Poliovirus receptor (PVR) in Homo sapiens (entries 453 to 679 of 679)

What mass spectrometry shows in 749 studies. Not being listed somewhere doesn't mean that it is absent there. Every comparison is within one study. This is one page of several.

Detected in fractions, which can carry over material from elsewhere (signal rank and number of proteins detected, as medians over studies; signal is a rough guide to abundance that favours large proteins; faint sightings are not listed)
  SH-SY5Y cells, plasma membrane — no. 750 of 4600 (1 study)
  Caco-2 cells, extracellular vesicles — no. 460 of 1700 (1 study)
  myoblasts, membranes — no. 620 of 3000 (1 study)
  lung adenocarcinoma cell lines, membranes — no. 540 of 2200 (1 study)
  L363 cells, cell surface — no. 640 of 3000 (1 study)
  mesenchymal stromal cells, extracellular vesicles — no. 580 of 2200 (1 study)
  pancreatic ductal adenocarcinoma cells, secretome — no. 700 of 3100 (1 study)
  lung cancer cell lines, culture medium — no. 810 of 4100 (1 study)
  engineered vascular tissue, soluble extract — no. 1100 of 8100 (1 study)
  dental pulp stem cells, culture medium — no. 620 of 2300 (1 study)
  Caco-2 cells, membranes — no. 660 of 2600 (1 study)
  pancreatic cancer cell lines, culture medium — no. 700 of 2900 (2 studies, 330 to 1100)
  LAPC-4 cells, extracellular vesicles — no. 1000 of 5600 (1 study)
  neuroblastoma xenograft, plasma membrane — no. 870 of 4300 (1 study)
  HEK293T cells, extracellular vesicles — no. 620 of 2100 (3 studies, 600 to 1200)
  LoVo cells, culture medium — no. 620 of 2100 (1 study)
  RPMI 8226 cells, cell surface — no. 800 of 3400 (1 study)
  rhabdomyosarcoma cells, membranes — no. 930 of 4500 (1 study)
  umbilical vein endothelial cells, mitochondria — no. 770 of 2900 (1 study)
  NB-EBC1 cells, plasma membrane — no. 1000 of 5000 (1 study)
  iPSC-derived astrocytes, extracellular vesicles (Homo sapiens with JC polyomavirus) — no. 880 of 3600 (1 study)
  colorectal cancer cell lines, culture medium — no. 940 of 4100 (1 study)
  HCT116 cells, membranes — no. 940 of 3800 (1 study)
  iPSC-derived astrocytes, extracellular vesicles — no. 920 of 3600 (1 study)
  HNSCC cell lines, culture medium — no. 850 of 3000 (1 study)
  ASC52telo cells, extracellular vesicles — no. 1000 of 3700 (1 study)
  HEK293T cells, REEP5-positive ER membrane vesicles — no. 1000 of 3700 (1 study)
  HBEC34-KT cells, culture medium — no. 1200 of 5000 (1 study)
  NLF cells, plasma membrane — no. 1200 of 4300 (1 study)
  cancer-associated fibroblasts, culture medium — no. 1100 of 4100 (1 study)
  nasal epithelial cells, mucus — no. 1100 of 4000 (1 study)
  HEK293 cells, mitochondria — no. 1500 of 7000 (2 studies, 1200 to 1900)
  IMR-90 cells, soluble fraction — no. 1700 of 7100 (1 study)
  Huh7 cells, cytoplasm — no. 1600 of 5700 (1 study)
  HEK293T cells, microsomes — no. 1800 of 6400 (1 study)

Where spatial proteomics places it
  plasma membrane — U2OS cells, Flp-In 293 cells, MRC-5 cells, fibroblasts, HFFF2 cells, NCI-H322 cells, U251 cells, HEK293 cells, THP-1 cells, CFBE41o- cells, A549 cells

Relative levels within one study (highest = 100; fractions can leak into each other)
  biliary tract cancer cell lines 100, thyroid cancer cells 52, bone cancer cell lines 39, endometrium cancer cell lines 37, down to haematopoietic and lymphoid cancer cell lines 5
  HBMEC/ciB cells plasma membrane 100, HBMEC/ciB cells crude membranes 52, hCMEC/D3 cells plasma membrane 24, hCMEC/D3 cells crude membranes 10
  HCC1954 cells 100, SK-BR-3 cells 91, BT-549 cells 82, HCC1937 cells 80, down to MCF7 cells 43
  BT-20 cells 100, HCC1143 cells 59, HCC38 cells 59, CAL-51 cells 45, down to MDA-MB-157 cells 29
  HCC1937 cells 100, BT-549 cells 73, MDA-MB-231 cells 72, MDA-MB-468 cells 51, down to MDA-MB-453 cells 31
  hepatic stellate cells 100, liver sinusoidal endothelial cells 51, hepatocytes 43, Kupffer cells 3
  foreskin fibroblasts 100, embryoid bodies 37, induced pluripotent stem cells 28
  HT-29 cells 100, RKO cells 45, induced pluripotent stem cells 18
  foreskin fibroblasts 100, embryonic stem cells 31, embryoid bodies 30
  foreskin fibroblasts 100, embryonic stem cells 31, embryoid bodies 31
  COG-LL-317 cells 100, MOLT-13 cells 93, Jurkat cells 89, NALM-16 cells 66, down to RPMI-8402 cells 7
  TT cells 100, SU.86.86 cells 82, KYSE-270 cells 37, COR-L24 cells 22
  Caco-2 cells membranes 100, PNT2 cells membranes 25, SK-BR-3 cells membranes 20
  HUVEC 100, iPSC-derived endothelial cells 63, induced pluripotent stem cells 7
  fractions of trophectoderm stem cells: extracellular vesicles 100, nanovesicles 26, whole 6
  RPE1 cells 100, U2OS cells 40, HCT116 cells 26, HEK293T cells 17
  Huh7 cells 100, SNU-387 cells 83, PH5CH hepatocytes 77, HLE cells 75, down to HepG2 cells 28
  SK-MEL-147 cells 100, NCI-H2030 cells 89, SK-MEL-2 cells 75, NCI-H1975 cells 70, down to Jurkat cells 8
  Huh7 cells 100, SNU-387 cells 82, PH5CM-LTb1 cells 81, PH5CH cells 77, down to HepG2 cells 28
  NCI-H1975 cells culture medium 100, NCI-H1437 cells culture medium 22, NCI-H23 cells culture medium 20
  GIN31 cells 100, astrocytes 21, GIN28 cells 15, GIN8 cells 5
  GIN31 cells membranes 100, astrocytes membranes 25, GIN28 cells membranes 23, GIN8 cells membranes 12
  JHOC-5 cells 100, SK-OV-3 cells 68, CaOV3 cells 60, KURAMOCHI cells 59, down to A2780 cells 42
  fractions of HEK293T cells: REEP5-positive ER membrane vesicles 100, microsomes 60, whole 24
  fractions of MDA-MB-231 cells: motile vesicles 100, large extracellular vesicles 60, blebbisomes 56, small extracellular vesicles 35

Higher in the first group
  human A673 Ewing sarcoma cells | 3D culture vs 2D adherent culture, control shGFP cells | 1.4× (n=3)
  differentiated polarized monolayers of human ARPE-19 cells | LPS (24 h) vs untreated | 1.4× (n=3)
  blood plasma of infants | biliary atresia vs healthy controls | 2.4× (n=9)
  serum of patients undergoing elective major surgery | first postoperative day vs before surgery | 1.6× (n=20)
  primary human brain microvascular endothelial cells | paraquat (100 µM, 24 h) vs untreated | 1.9× (n=3)
  human BT-549 breast cancer cells vs human MCF-10A breast epithelial cells | BT-549 triple-negative breast cancer cells vs non-tumorigenic MCF-10A cells | 4× (n=9)
  human Calu-3 lung adenocarcinoma cells | ancestral SARS-CoV-2 (7 days) vs UV-inactivated ancestral virus | 1.4× (n=3)
  human Calu-3 lung adenocarcinoma cells | ancestral SARS-CoV-2 (7 days) vs not infected | 1.4× (n=3)
  human Calu-3 lung adenocarcinoma cells | alpha variant SARS-CoV-2 (7 days) vs not infected | 1.7× (n=3)
  cultured human cells | covalent PIN1 inhibitor CL41 vs DMSO | 1.4× (n=2)
  embryoid bodies differentiated from human hi12 iPSCs vs human hi12 induced pluripotent stem cells | embryoid bodies vs iPSCs | 1.3× (n=3)
  human gingival fibroblasts cultured in vitro | HSV-1 infection 36 h vs 0 h | 1.7× (n=3)
  human gingival fibroblasts cultured in vitro | HSV-1 infection 48 h vs 0 h | 2.1× (n=3)
  human gingival fibroblasts cultured in vitro | HSV-1 infection 72 h vs 0 h | 1.8× (n=3)
  human HAP1 wild-type cells | IFNγ vs untreated | 1.5× (n=3)
  human HCC827 lung adenocarcinoma cells | gefitinib-resistant HCC827/GR vs parental HCC827 | 1.8× (n=3)
  human HCT116 colorectal carcinoma cells | auranofin vs untreated control | 2.1× (n=3)
  human HCT116 cells with auxin-inducible degron-tagged UPF1 | auxin-induced UPF1 depletion (18 h) vs DMSO | 1.5× (n=5)
  human HCT116 cells with auxin-inducible degron-tagged UPF1 | auxin-induced UPF1 depletion (24 h) vs DMSO | 1.7× (n=4)
  human HEK293 cells | MRPS31 knockout vs wild type | 1.6× (n=4)
  human HEK293 cells | ATP5F1B knockout vs wild type | 1.6× (n=3)
  human HEK293 cells | SDHA knockout vs control | 1.8× (n=3)
  human HEK293 wild-type cells | hypoxia (1% O2, 1 week) vs normoxia (21% O2) | 1.6× (n=3)
  human HEK293T cells | DMAC1 knockout vs wild type | 1.5× (n=3)
  human HEK293T cells | MG132 vs DMSO in cysteine-free medium | 1.9× (n=4)
  human Hep3B hepatoma cells with endogenous PNPLA3 (HiBiT-tagged) | PNPLA3-I148M vs wild-type PNPLA3 | 1.5× (n=8)
  hepatic progenitor cells (day 9 of differentiation) derived from human embryonic stem cells | HNF4A DNA-binding domain deletion vs wild type, at day 9 | 2× (n=4)
  human HFF-1 foreskin fibroblasts | HCMV infection (48 h) vs mock, in wild-type cells | 1.7× (n=4)
  human HFF-1 foreskin fibroblasts | HCMV infection (72 h) vs mock, in wild-type cells | 2.7× (n=4)
  human HFF-1 foreskin fibroblasts | HCMV infection (48 h) vs mock, in ZAP knockout cells | 1.7× (n=4)
  human HFF-1 foreskin fibroblasts | HCMV infection (72 h) vs mock, in ZAP knockout cells | 2× (n=4)
  human HMC3 microglial cells | narciclasine (24 h) vs DMSO | 1.7× (n=3)
  human HMC3 microglial cells | Torin2 (24 h) vs DMSO | 1.5× (n=3)
  human HT29 colorectal cancer cells | PHD2 and GSTP1 double knockout vs control | 2.1× (n=3)
  human Huh7 cells | 10 µM DUBTAC A1 (48 h) vs DMSO | 1.5× (n=3)
  proliferative early-passage human IMR90 lung fibroblasts | serum starvation (0.01% FBS, 1 day) vs complete medium | 2× (n=3)
  induced hepatocytes differentiated from human iPSCs in culture vs human induced pluripotent stem cells | induced hepatocytes vs iPSCs, both control | 13× (n=5)
  human hiPSC-derived Ngn2-induced neurons vs human hiPSCs | Ngn2-induced neurons (18 days) vs hiPSCs | 8.1× (n=2)
  human iPSC-derived cells carrying doxycycline-inducible NGN2, cultured feeder-free | day 14 of neuronal induction vs undifferentiated iPSCs | 2.1× (n=3)
  decellularized extracellular matrix deposited by iPSC-derived cardiac fibroblasts | pro-fibrotic conditions (no bFGF, higher seeding density) vs control (bFGF) | 3.1× (n=3)
  human iPSC-derived cardiomyocytes | day 60 vs day 5 of maturation, wild type | 3.9× (n=3)
  human iPSC-derived cardiomyocytes | day 60 vs day 5 of maturation, cTnC D65A mutant | 6.9× (n=3)
  human iPSC-derived endothelial cells vs human induced pluripotent stem cells | iPSC-derived endothelial cells (day 21) vs undifferentiated iPSCs | 9.1× (n=3)
  human induced pluripotent stem cells differentiated into keratinocytes in culture | passage 0 vs day 17 of differentiation | 2.9× (n=5)
  human Ff-I01 iPSCs differentiated into hepatocyte-like cells in 2D culture | day 4 of differentiation vs day 0 iPSCs | 1.9× (n=2)
  human Ff-I01 iPSCs differentiated into hepatocyte-like cells in 2D culture | day 7 of differentiation vs day 0 iPSCs | 1.8× (n=3)
  human Ff-I01 iPSCs differentiated into hepatocyte-like cells in 2D culture | day 9 of differentiation vs day 0 iPSCs | 2.1× (n=3)
  human Ff-I01 iPSCs differentiated into hepatocyte-like cells in 2D culture | day 11 of differentiation vs day 0 iPSCs | 3.2× (n=3); this study has 3 more such comparisons
  immortalized human KM155C25 skeletal muscle satellite cells | differentiation day 2 (48 h) vs proliferating myoblasts (day -1) | 1.8× (n=3)
  immortalized human KM155C25 skeletal muscle satellite cells | differentiation day 3 (72 h) vs proliferating myoblasts (day -1) | 2.5× (n=3)
  immortalized human KM155C25 skeletal muscle satellite cells | differentiation day 4 (96 h) vs proliferating myoblasts (day -1) | 2.5× (n=3)
  conditioned medium of human LX-2 hepatic stellate cell line | TGF-β1 vs untreated | 1.7× (n=4)
  mitochondria isolated from human MCF-7 cells | ruxolitinib vs untreated, both in hypoxia (1% O2) | 1.7×
  human MCF7 breast cancer cells | long-term estrogen deprivation vs parental regular medium | 1.8× (n=3)
  human MDA-MB-231 breast cancer cells | palbociclib (7 days) vs DMSO, serum-free medium for the last 24 h | 1.3× (n=3)
  human MDA-MB-231 triple-negative breast cancer cells | TR-57 (150 nM, 48 h) vs DMSO vehicle | 1.7× (n=11)
  human MDA-MB-231 breast cancer cells vs human MCF-10A breast epithelial cells | MDA-MB-231 triple-negative breast cancer cells vs non-tumorigenic MCF-10A cells | 3.7× (n=9)
  human MDA-MB-435 cells | CPYPP (10 µM, 24 h) vs untreated | 1.6× (n=2)
  in vitro polarized macrophages derived from blood monocytes of healthy donors | M1 polarization (LPS + IFN-gamma) vs M2 polarization (IL-4 + IL-13) | 3.3× (n=3)
  primary human myotubes differentiated in culture from skeletal muscle myoblasts in serum-free medium | day 10 vs day 1 of differentiation, without IGF1 | 2.6× (n=4)
  primary human myotubes differentiated in culture from skeletal muscle myoblasts in serum-free medium | day 10 vs day 1 of differentiation, with IGF1 | 2.4× (n=4)
  pancreatic cells differentiated in vitro from human embryonic stem cell line HUES8 | day 59 duct-like organoids vs day 13 pancreatic progenitors | 1.4× (n=3)
  human PaTu-8902 pancreatic cancer cells | 500 nM brequinar (7 days) vs DMSO | 1.4× (n=3)
  human PaTu-8902 pancreatic cancer cells | 5 uM brequinar (7 days) vs DMSO | 1.5× (n=3)
  human PC-3 prostate cancer cells | β-boswellic acid (50 µM, 48 h) vs untreated | 1.7× (n=3)
  conditioned medium of placenta-derived mesenchymal stromal cells from human donors | IL-1β priming vs unprimed | 1.8× (n=3)
  human induced pluripotent stem cell-derived retinal pigment epithelium monolayers | 12 h after enzymatic dissociation vs undissociated monolayer | 1.5× (n=3)
  human induced pluripotent stem cell-derived retinal pigment epithelium monolayers | 48 h after enzymatic dissociation vs undissociated monolayer | 1.9× (n=3)
  human RPE1 cells arrested in G1 with palbociclib | enlarged cells vs contact-inhibited cells, both in palbociclib for 6 days | 1.4× (n=3)
  in vitro differentiated human SGBS adipocytes | 10 µM TBBPA vs DMSO (8 days) | 1.8× (n=4)
  human SH-SY5Y neuroblastoma cells | FT671 vs DMSO, undifferentiated | 3.5× (n=3)
  human SH-SY5Y neuroblastoma cells | retinoic acid in 10% FBS for 6 days vs undifferentiated | 2.4× (n=3)
  human SH-SY5Y neuroblastoma cells | retinoic acid then retinoic acid plus TPA in 10% FBS for 6 days vs undifferentiated | 1.7× (n=3)
  human SH-SY5Y neuroblastoma cells | differentiation for 10 days vs undifferentiated, wild type | 2× (n=3)
  human SK-N-BE2 neuroblastoma cells | VZV infection (30 h) vs uninfected | quantified only in VZV 30 h (n=4)
  syncytiotrophoblasts differentiated in culture from human trophoblast stem cells | BAP1 overexpression vs control, after syncytiotrophoblast differentiation | 1.6× (n=3)
  intact dorsal forebrain-enriched telencephalic organoids grown from human H9 embryonic stem cells | day 60 vs day 40 | 1.5× (n=3)
  human U251 glioblastoma cells under continuous temozolomide treatment | temozolomide for 6 days vs untreated | 2.2× (n=5)
  human U251 glioblastoma cells under continuous temozolomide treatment | temozolomide for 10 days vs untreated | 2× (n=5)
  human U251 glioblastoma cells under continuous temozolomide treatment | temozolomide for 13 days vs untreated | 1.5× (n=5)
  chromatin fraction of human U2OS cells | H2O2 (60 min) vs untreated | 1.7× (n=4)
  human UM-Chor1 chordoma cells expressing Cas9 | TBXT-inhibiting DARPin D4 vs control DARPin E3_5, both with non-targeting sgRNA | 1.7× (n=3)
  human UM-Chor1 chordoma cells expressing Cas9 | TBXT-inhibiting DARPin D4 vs control DARPin E3_5, both with IGFBP3 knockout | 1.8× (n=3)
  tissue-engineered human veins | reconditioning with whole blood vs decellularized | 2× (n=15)
  human VL-17A cells (HepG2 derivative overexpressing alcohol dehydrogenase and CYP2E1) | 100 mM ethanol for 48 h vs untreated | 1.6× (n=5)
  human WaGa Merkel cell carcinoma cells | TA shRNA knockdown vs no knockdown, both with doxycycline for 9 days | 1.8× (n=3)
  human WERI-RB1 retinoblastoma cells | etoposide-resistant WERI-ETOR vs parental WERI-RB1 | 1.5× (n=5)
  human WI-38 fibroblast cells | aging vs control | 3.4×

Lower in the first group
  human 22Rv1 prostate cancer cells vs human RWPE-1 benign prostate epithelial cells | 22Rv1 prostate cancer cells vs benign RWPE-1 cells, both in MEM | 2.1× (n=3)
  human A549 lung carcinoma cells (lysate) | actinomycin D + nutlin-3a vs untreated | 2× (n=3)
  amniotic fluid supernatant from human fetal pregnancies | myelomeningocele vs healthy fetuses | 1.6× (n=18)
  extracellular vesicles isolated from human amniotic fluid | term vs second trimester gestation | 3.9× (n=6)
  blood plasma fractions of elderly patients after depletion of abundant proteins | activated platelet-rich plasma vs platelet-poor plasma | 1.5× (n=32)
  serum from mothers in a mother-infant cohort | 3 months postpartum vs third trimester of pregnancy | 2.1× (n=22)
  human bone marrow-derived mesenchymal stromal cells expanded in culture | adipogenic differentiation (14 days) vs undifferentiated | 2.6× (n=5)
  conditioned medium of human H1299 leader subpopulation cells vs conditioned medium of human H1299 follower subpopulation cells | leader vs follower subpopulation | 8.3× (n=4)
  normal human dermal fibroblasts cultured in vitro | conversion into adipocyte-like cells vs non-converted fibroblasts | 14× (n=6)
  human HEK293T cells | chronic heat stress 39 °C for 4 days vs 37 °C, wild type | 1.5× (n=3)
  secretome (conditioned medium) of human Huh-7 cells | 5 uM alpha-amanitin (24 h) vs DMSO control | 2× (n=2)
  human induced pluripotent stem cells 201B7 vs human dermal fibroblasts HDF1388 in culture | iPSC 201B7 vs parental dermal fibroblasts | 9.8× (n=3)
  small extracellular vesicles from the supernatant of human iPSC-derived astrocytes | TNFα and IL-1β stimulation (14 days) vs unstimulated | 1.9× (n=5)
  human K562 chronic myeloid leukemia cells and their imatinib-resistant derivative ImR | imatinib-resistant ImR vs parental K562, both drug-free | 1.3× (n=4)
  human LNCaP prostate cancer cells vs human RWPE-1 benign prostate epithelial cells | LNCaP prostate cancer cells vs benign RWPE-1 cells, both in MEM | 2.4× (n=3)
  human MDA-MB-231 triple-negative breast cancer cells | radioresistant vs parental (radiosensitive) | 1.8× (n=3)
  albumin-depleted conditioned medium from human MHCC97L hepatocellular carcinoma cells | SORT1 overexpression vs empty vector | 1.9× (n=3)
  primary human monocyte-derived macrophages differentiated in vitro from blood CD14+ monocytes | M2a (M-CSF, then IL-4 and IL-13) vs M1 (GM-CSF, then LPS and IFN-γ) | quantified only in M1 (n=4)
  human PC3 prostate cancer cells vs human RWPE-1 benign prostate epithelial cells | PC3 prostate cancer cells vs benign RWPE-1 cells, both in MEM | 2.6× (n=3)
  human RD embryonal rhabdomyosarcoma cells | STAU1 knockdown vs control | 2× (n=3)
  human naive pluripotent stem cells differentiated in 2D culture toward trophectoderm | 2% DMSO vs N2B27 medium without DMSO | 2×
  human U251 glioblastoma cells | 10 µM L41 (72 h) vs untreated | 1.9× (n=3)
  culture supernatant of human U937 cells | TNF plus Smac mimetic plus IDN-6556 (7 h) vs untreated | 3.7× (n=4)
  urine of adult people | CKD stage 3 vs healthy controls | 5.3× (n=6)
  urine of adult people | CKD stage 5 vs healthy controls | 33× (n=6)
  urine of adult people | CKD stage 5 vs CKD stage 1 | 31× (n=9)
  urine of people in living kidney transplantation | recipients 4 weeks after transplantation vs donors before transplantation | 1.9× (n=23)

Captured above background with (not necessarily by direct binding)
  surface-biotinylated proteins from immortalized human astrocyte cell line | biotin-labelled surface pull-down vs no-biotin control | quantified only in Astro biotin (n=3)
  anti-FLAG pull-downs from human cells expressing FLAG-tagged constructs | RP11-433J24.5 microprotein pull-down vs FLAG control | quantified only in RP11-433J24.5 bait (n=3)
  antibody pull-downs from live cultured human cells | 2E7 antibody pull-down vs control IgG pull-down, both with in situ crosslinking | quantified only in 2E7 crosslinked (n=2)
  streptavidin pull-downs of biotinylated proteins from human HEK293 cells | APEX2-CFTR WT pull-down vs non-transfected cells | quantified only in APEX2-CFTR WT (n=3)
  culture medium of human 293T cells | biotinylated glycoproteins vs non-biotinylated background, parental cells | 18× (n=4)
  cell surface of human 293T cells | biotinylated glycoproteins vs non-biotinylated background, parental cells | 1500× (n=4)
  cell surface of human 293T cells | biotinylated glycoproteins vs non-biotinylated background, TECPR2 mutant cells | 1200× (n=4)
  acyl-biotin exchange pull-downs from human HEK293T cells | with hydroxylamine vs without hydroxylamine | 6.8× (n=2)
  click chemistry streptavidin pull-downs (hydroxylamine eluted) from human HEK293T cells | alk-16 labelling vs DMSO, both hydroxylamine eluted | quantified only in alk-16 (n=3)
  probe-labelled, click-enriched proteins from human MDA-MB-231 cells overexpressing ZDHHC20 | ZDHHC20(Y181G) vs wild-type ZDHHC20, both labelled with 18-Bz probe | quantified only in Y181G mutant (n=4)
  streptavidin pull-downs of cell-surface proximity-labelled human MEL562 melanoma cells | TLR7 probe vs IgG control | 86× (n=3)
  surface-biotinylated proteins from human NCH82 glioblastoma cells | biotin-labelled surface pull-down vs no-biotin control | quantified only in NCH82 biotin (n=3)
  streptavidin pull-downs of newly synthesized extracellular matrix proteins from human NCI-H358 lung carcinoma cell tumoroids | Ac4GalNAz-labelled pull-down vs vehicle (DMSO) pull-down | 3.2× (n=4)
  probe-labelled, click-enriched proteins from human PANC-1 cells overexpressing ZDHHC20 | ZDHHC20(Y181G) vs wild-type ZDHHC20, both labelled with 18-Bz probe | quantified only in Y181G mutant (n=4)
  streptavidin pull-downs from patient-derived glioblastoma culture U3047MG | endocytosed biotinylated capture vs control capture, hypoxia | 11× (n=3)
  streptavidin pull-downs from patient-derived glioblastoma culture U3017MG | surface-biotinylated capture vs control capture, hypoxia | 19× (n=3)
  streptavidin pull-downs from patient-derived glioblastoma culture U3017MG | endocytosed biotinylated capture vs control capture, hypoxia | 4.8× (n=3)
  NeutrAvidin pull-downs from polarized human T84 cell monolayers on transwell inserts | basolateral biotinylated pull-down vs non-biotinylated background | 9.5× (n=4)
  surface-biotinylated proteins from human U-87 MG glioblastoma cells | biotin-labelled surface pull-down vs no-biotin control | quantified only in U87 biotin (n=3)

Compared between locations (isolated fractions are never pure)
  Homo sapiens | blood outgrowth endothelial cells vs umbilical vein endothelial cells, both untreated | 4.8× higher (n=3)
  Homo sapiens cardiac progenitor cells extracellular vesicles | P1 subpopulation vs unfractionated bulk sEVs | 2.9× higher (n=4)
  Homo sapiens cerebrospinal fluid | extracellular vesicles vs input CSF | 2.2× lower (n=2, technical repeats)
  conditioned medium of human DiFi colorectal cancer cells | supermeres vs extracellular vesicle pellet, 3D culture | 4.2× higher (n=3)
  Homo sapiens | fibroblasts vs iPSCs | 3.5× higher (n=3)
  Homo sapiens | foreskin fibroblasts vs H9 embryonic stem cells | 3.2× higher (n=3)
  Homo sapiens | foreskin fibroblasts vs HS980 embryonic stem cells | 3.2× higher (n=3)
  Homo sapiens HBMEC/ciB cells | plasma membrane vs crude membrane in HBMEC/ciB cells | 1.9× higher (n=3)
  Homo sapiens plasma membrane | HBMEC/ciB vs hCMEC/D3 plasma membrane | 4.1× higher (n=3)
  Homo sapiens | immortalized HCMEC/D3 cells vs primary HBMVEC | 2× lower (n=3)
  Homo sapiens | hepatic stellate cells vs hepatocytes | 2.5× higher (n=3)
  Homo sapiens | HepG2 cells vs PH5CH hepatocytes | 2.8× lower (n=3)
  Homo sapiens | HT-29 cells vs iPSCs | 5.6× higher (n=3)
  Homo sapiens | HUVECs vs iPSCs | 14× higher (n=3)
  Homo sapiens | hiPS cells vs HEK293 cells, both carrying inducible KRAB-dCas9 | 4.5× lower (n=3)
  extracellular vesicles from conditioned medium of human Jurkat cells | 30,000 g pellet vs 10,000 g pellet | 2× higher (n=3)
  extracellular vesicles from conditioned medium of human Jurkat cells | 100,000 g pellet vs 10,000 g pellet | 2.1× higher (n=3)
  Homo sapiens | KURAMOCHI vs OVSAHO cells | quantified only in KURAMOCHI (n=6)
  extracellular vesicles from human MDA-MB-231 breast cancer cells | MoVes vs small EVs | 3× higher (n=3)
  Homo sapiens | islets vs exocrine tissue, non-pregnant | 1.8× higher (n=6)
  Homo sapiens | PC3 vs 22RV1 cells, both vehicle controls in full medium | 3.6× lower (n=2)
  Homo sapiens | RKO cells vs iPSCs | 2.5× higher (n=3)
  human SW480 colorectal cancer cells | small extracellular vesicles vs cell lysate | quantified only in SW480 sEV (n=3)
  human SW480 colorectal cancer cells | large extracellular vesicles vs cell lysate | quantified only in SW480 lEV (n=3)
  human SW620 colorectal cancer cells | small extracellular vesicles vs cell lysate | quantified only in SW620 sEV (n=3)
  Homo sapiens | fibroblast-like synoviocytes vs mesenchymal stromal cells | 5.9× lower (n=5)
  Homo sapiens trophectoderm stem cells | extracellular vesicles vs whole cell lysate | 14× higher (n=6)

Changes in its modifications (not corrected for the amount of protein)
  S407 phosphorylation (P15151): human foreskin fibroblast HFF-1 cells | monkeypox virus infection (24 h) vs mock | 1.9× higher (n=5)
  S407 phosphorylation (P15151): human PANC-1 pancreatic carcinoma cells | vvDD-IL2 vaccinia virus infection vs mock | 2.1× higher (n=4)
  T416 phosphorylation (P15151): human PANC-1 pancreatic carcinoma cells | vvDD-IL2 vaccinia virus infection vs mock | 1.4× higher (n=4)
  T416 phosphorylation (P15151): human RPE-1 retinal pigment epithelial cells | DYRK1A(WT)-SFB overexpression vs parental | 1.6× higher (n=4)
  T416 phosphorylation (P15151): human RPE-1 retinal pigment epithelial cells | kinase-dead DYRK1A(K188R)-SFB vs wild-type DYRK1A-SFB overexpression | 1.5× lower (n=4)